Ints6, Integrator complex subunit 6 in Mus musculus

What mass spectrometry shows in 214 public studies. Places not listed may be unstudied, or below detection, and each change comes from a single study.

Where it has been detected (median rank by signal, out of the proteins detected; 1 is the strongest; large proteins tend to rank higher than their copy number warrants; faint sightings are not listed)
* ML-1 cells: rank 970 of 7000 (1 study)
* quadriceps muscle: rank 730 of 3100 (1 study)
* spermatogonia: rank 1300 of 5900 (2 studies, 1000 to 1500)
* Th17 cells: rank 1400 of 6000 (1 study)
* spermatocytes: rank 1700 of 7000 (1 study)
* Th2 cells: rank 1700 of 7200 (2 studies, 1400 to 2000)
* B cells: rank 1700 of 6800 (2 studies, 640 to 2700)
* induced regulatory T cells: rank 1300 of 3800 (1 study)
* lung adenocarcinoma cells: rank 1700 of 5500 (1 study)
* B16-F10 cells: rank 2100 of 7400 (1 study)
* activated B cells: rank 2300 of 7800 (2 studies, 2200 to 2300)
* colon epithelium (Mus musculus with Citrobacter rodentium): rank 2100 of 6300 (1 study)
* Hepa 1-6 cells: rank 2300 of 7800 (1 study)
* T cells: rank 2100 of 6100 (3 studies, 1900 to 3300)
* spleen B cells: rank 2200 of 5900 (2 studies, 2100 to 2200)
* pluripotent stem cells: rank 2400 of 7000 (1 study)
* activated CD4+ T cells: rank 2000 of 4600 (2 studies, 1900 to 2000)
* lymph node T cells: rank 2500 of 7000 (1 study)
* preosteoclasts: rank 2300 of 5600 (1 study)
* embryo: rank 2300 of 5700 (1 study)
* IMG microglial cells: rank 2800 of 7700 (2 studies, 940 to 4600)
* activated splenocytes: rank 2200 of 5000 (1 study)
* somites: rank 2700 of 7500 (1 study)
* CD8+ T cells: rank 2600 of 6800 (10 studies, middle half 2200 to 3100)
* bEnd.3 cells: rank 2400 of 5600 (1 study)
* anterior presomitic mesoderm: rank 2800 of 7500 (1 study)
* embryonic stem cells: rank 2300 of 5100 (20 studies, middle half 2000 to 2800)
* naive CD8+ T cells: rank 2300 of 4700 (2 studies, 2100 to 2400)
* blood progenitor cells: rank 3000 of 8300 (1 study)
* CGR8 cells: rank 2600 of 6000 (1 study)
* neural stem cells: rank 2600 of 6200 (2 studies, 2300 to 3000)
* colon epithelial cells: rank 2900 of 7300 (2 studies, 2500 to 3200)
* marginal zone B cells: rank 2400 of 4900 (1 study)
* splenic marginal zone B cells: rank 2400 of 4900 (1 study)
* Ba/F3 cells: rank 2500 of 5300 (2 studies, 2400 to 2600)
* MH22a cells: rank 2700 of 6300 (1 study)
* embryo head: rank 3000 of 7400 (1 study)
* E0771 cells: rank 2700 of 6000 (1 study)
* hippocampal neurons: rank 3100 of 8000 (1 study)
* round spermatids: rank 2800 of 6100 (2 studies, 2100 to 3400)
* ovary: rank 2700 of 5900 (1 study)
* neocortex: rank 2600 of 5100 (1 study)
* head: rank 2700 of 5800 (1 study)
* posterior presomitic mesoderm: rank 3100 of 7400 (1 study)
* Neuro-2a cells: rank 3000 of 7200 (2 studies, 2300 to 3800)
* cytotoxic T cells: rank 2900 of 6600 (5 studies, 2300 to 3100)
* fibroblasts: rank 2900 of 6400 (2 studies, 2400 to 3400)
* testis: rank 3100 of 7200 (5 studies, 2500 to 5200)
* CD4+ T cells: rank 3100 of 7100 (7 studies, 1900 to 3700)
* calvaria: rank 2500 of 4600 (1 study)
* pelvis: rank 2900 of 6100 (1 study)
* MutuDC cells: rank 3000 of 6400 (1 study)
* bone marrow-derived macrophages: rank 3300 of 7800 (1 study)
* naive CD4+ T cells: rank 2500 of 4200 (2 studies, 2400 to 2500)
* pre-B cells: rank 2100 of 3100 (1 study)
* forebrain excitatory neurons: rank 2600 of 4700 (1 study)
* AML cells: rank 2900 of 5600 (1 study)
* retinal progenitor cells: rank 2700 of 4700 (1 study)
* NIH-3T3 cells: rank 3200 of 6800 (2 studies)
* immortalized bone marrow-derived macrophages: rank 3100 of 6300 (1 study)
* bone marrow inflammatory monocytes: rank 3200 of 6700 (1 study)
* MIN6 cells: rank 3600 of 8300 (1 study)
* pancreatic epithelial cells: rank 2900 of 5400 (1 study)
* femur: rank 3200 of 6200 (1 study)
* gastruloids: rank 2800 of 5000 (1 study)
* Paneth cells (Mus musculus with Salmonella enterica): rank 2700 of 4600 (1 study)
* spinal cord stem cell cultures: rank 2800 of 4900 (1 study)
* lineage-negative bone marrow cells: rank 2600 of 4000 (1 study)
* Paneth cells: rank 2800 of 4600 (1 study)
* natural killer cells: rank 2800 of 4600 (2 studies, 2600 to 2900)
* retina: rank 3200 of 6100 (5 studies, 2600 to 5100)
* pancreatic islets: rank 3800 of 8400 (3 studies, 3400 to 4100)
* embryonic fibroblasts: rank 3400 of 6600 (14 studies, middle half 2900 to 3700)
* brain endothelial cells: rank 3600 of 7200 (1 study)
* bone marrow pro/pre-B cells: rank 2800 of 4200 (1 study)
* hematopoietic progenitor cells: rank 3500 of 6600 (1 study)
* forearm bone: rank 3400 of 6400 (1 study)
* RAW264.7 cells: rank 3400 of 6200 (1 study)
* blastocyst: rank 2800 of 4200 (1 study)
* BMA3.1A7 cells: rank 3300 of 5500 (1 study)
* preMegE bone marrow progenitors: rank 2900 of 4200 (1 study)
* mIMCD-3 cells: rank 3000 of 4700 (1 study)
* kidney: rank 4000 of 8200 (3 studies, 2800 to 5300)
* liver: rank 3800 of 7200 (15 studies, middle half 3400 to 4300)
* brain: rank 4300 of 9400 (3 studies, 4100 to 4600)
* primary myoblasts: rank 3200 of 5000 (2 studies, 2600 to 3700)
* preCFU-E bone marrow progenitors: rank 3000 of 4400 (1 study)
* intestinal epithelial cells: rank 3800 of 7300 (1 study)
* hepatoma cells: rank 4200 of 8600 (1 study)
* mini-oocytes: rank 3500 of 6000 (1 study)
* N9 microglia: rank 3600 of 6300 (1 study)
* cortical neurons: rank 3900 of 7000 (2 studies, 3100 to 4600)
* Hoxb8 progenitor cells: rank 3200 of 4800 (1 study)
* thymus: rank 4100 of 7900 (2 studies, 3800 to 4400)
* J774A.1 cells: rank 3600 of 5900 (1 study)
* NSC-34 cells: rank 3700 of 6300 (1 study)
* hepatocytes: rank 4000 of 7100 (2 studies, 3600 to 4300)
* right atrium: rank 3500 of 5500 (1 study)
* pancreatic cancer cells: rank 4000 of 7100 (1 study)
* γδT17 cells: rank 3700 of 6100 (1 study)
* left atrium: rank 3500 of 5500 (1 study)
* primary neurons: rank 4600 of 9200 (1 study)
* spinal cord neural stem cells: rank 3500 of 5400 (1 study)
* spleen: rank 4400 of 8200 (6 studies, 1800 to 4600)
* distal colon: rank 3800 of 6000 (1 study)
* BV-2 cells: rank 4200 of 7100 (2 studies, 3600 to 4700)
* colon: rank 4600 of 8800 (3 studies, 2400 to 6200)
* B16 cells: rank 3700 of 5600 (1 study)
* ileum: rank 3900 of 6100 (1 study)
* MEF cells: rank 3600 of 5100 (1 study)
* LLC cells: rank 3700 of 5500 (1 study)
* LM3 cells: rank 3800 of 5800 (1 study)
* brown adipose tissue: rank 4100 of 6600 (2 studies, 3200 to 5000)
* glomeruli: rank 5000 of 9700 (1 study)
* C2C12 cells: rank 4300 of 7200 (1 study)
* cerebellum: rank 4000 of 6000 (1 study)
* muscle stem cells: rank 4200 of 6900 (1 study)
* proximal colon: rank 3900 of 5900 (1 study)
* dorsal root ganglion: rank 4800 of 8800 (2 studies, 4500 to 5200)
* subcutaneous adipose tissue: rank 4800 of 8700 (1 study)
* podocytes: rank 4500 of 7400 (1 study)
* microglia: rank 4600 of 7400 (1 study)
* spinal cord macrophages: rank 4900 of 8400 (1 study)
* striatum: rank 5000 of 8800 (1 study)
* visceral adipose tissue: rank 5000 of 8700 (1 study)
* splenic red pulp macrophages: rank 4300 of 6400 (1 study)
* cortical astrocytes: rank 4400 of 6500 (1 study)
* stomach: rank 5100 of 8000 (2 studies, 5000 to 5300)
* lung fibroblasts: rank 4800 of 7100 (1 study)
* lung: rank 5500 of 7900 (5 studies, 3300 to 6600)
* kidney glomerulus: rank 6000 of 8800 (1 study)

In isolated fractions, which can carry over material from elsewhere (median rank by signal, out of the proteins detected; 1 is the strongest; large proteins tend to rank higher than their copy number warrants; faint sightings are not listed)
* embryonic stem cells, nuclear extract: rank 570 of 3800 (1 study)
* C2C12 cells, nucleus: rank 770 of 5800 (1 study)
* liver, pericentric heterochromatin: rank 490 of 2100 (1 study)
* forebrain excitatory neurons, nucleus: rank 490 of 2100 (1 study)
* pluripotent stem cells, chromatin: rank 1000 of 5600 (1 study)
* brain, pericentric heterochromatin: rank 770 of 2800 (1 study)
* embryonic stem cells, chromatin: rank 890 of 3500 (1 study)
* liver, nucleus: rank 800 of 2800 (1 study)
* embryonic stem cells, nucleus: rank 1500 of 6700 (1 study)

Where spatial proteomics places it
* nucleus, including nuclear pore complex: cortical neurons
* nuclear pore complex/nuclear: primary neurons
* nucleus: liver

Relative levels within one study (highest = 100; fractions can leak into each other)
* heart 100, bone marrow 37, spleen 34, liver 28, down to subcutaneous white adipose tissue 13
* fractions of neural stem cells: nucleus 100, whole 39, cytosol 22

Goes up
* 8-cell embryo vs 4-cell embryo, in mouse oocytes and preimplantation embryos: quantified only in 8-cell (n=3)
* blastocyst vs full-grown oocyte, in blastocysts from C57BL/6J female x PWK/PhJ male mice, cultured in vitro from 8-cell embryos vs full-grown oocytes of C57BL/6J female mice: quantified only in Blastocyst (n=2)
* wild-type C. rodentium-attached cells (6 dpi) vs uninfected, in EpCAM+ colonic epithelial cells sorted from distal colon of C57BL/6 mice: 1.3× (n=3)
* CRM12 C. rodentium-attached cells (6 dpi) vs uninfected, in EpCAM+ colonic epithelial cells sorted from distal colon of C57BL/6 mice: 1.3× (n=3)
* 24 h 2D culture of primary hepatocytes vs whole liver, in primary hepatocytes isolated from liver of adult male C57BL/6NTac mice and 2D-cultured vs liver of adult male C57BL/6NTac mice: quantified only in Cultured 24 h (n=8)
* spared nerve injury vs sham surgery, 14 days after, in sciatic nerve of 4-week-old male mice: 1.7× (n=6)

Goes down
* Compound 27 Elovl1 inhibitor (5 days) vs vehicle, in cytoplasmic fraction of bone marrow cells from INR leukemic mice co-cultured with bone marrow endothelial cells: 1.8× (n=3)
* beta-cell Vps41 knockout vs floxed control, in pancreatic islets of female mice: 1.8× (n=3)
* ERK inhibitor (24 h) vs DMSO, in primary myoblasts isolated from mouse gastrocnemius muscle and expanded in culture: 2.2× (n=3)

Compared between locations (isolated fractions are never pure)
* kidney vs liver, ZT4, in Mus musculus nuclear extract: 3.2× lower (n=3)
* kidney vs liver, ZT7, in Mus musculus nuclear extract: 1.7× lower (n=3)
* lung vs liver, ZT7, in Mus musculus nuclear extract: 2.7× lower (n=3)
* nucleus vs whole cell input, in mouse neural stem cells: 2.5× higher (n=4)
* nucleus vs cytosol, in mouse neural stem cells: 3.8× higher (n=4)
* right atrium vs right ventricle, in heart tissue of mice: quantified only in right atrium (n=3)

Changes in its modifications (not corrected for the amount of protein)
* S660 phosphorylation (Q6PCM2): human ULK1 re-expression vs vector control, both starved in HBSS, in ULK1/ULK2 double knockout mouse embryonic fibroblasts: 2.2× lower (n=5)
* S800 phosphorylation (Q6PCM2): BCNU and auranofin (2 h) vs untreated, both stimulated with insulin, in 3T3-L1 adipocytes differentiated in culture from fibroblasts: 1.9× higher (n=4)
* S800 phosphorylation (Q6PCM2): dexamethasone vs untreated, both unstimulated, in mouse 3T3-L1 adipocytes differentiated in culture: 3.4× higher (n=4)
* S800 phosphorylation (Q6PCM2): JAK2 V617F vs wild-type JAK2, both untreated, in mouse Ba/F3 pro-B cells expressing JAK2: 4.4× higher (n=4)
* S800 phosphorylation (Q6PCM2): MEK inhibitor vs DMSO, in mouse Ba/F3 pro-B cells expressing JAK2 V617F: 2.9× lower (n=4)
* S800 phosphorylation (Q6PCM2): human ULK1 re-expression vs vector control, both starved in HBSS, in ULK1/ULK2 double knockout mouse embryonic fibroblasts: 1.8× higher (n=5)
* S800 phosphorylation (Q6PCM2): 32 °C vs 37 °C, both in 350 mOsm/l medium, in quiescent primary lung fibroblasts from mice, grown to confluence in culture: 1.8× higher (n=2)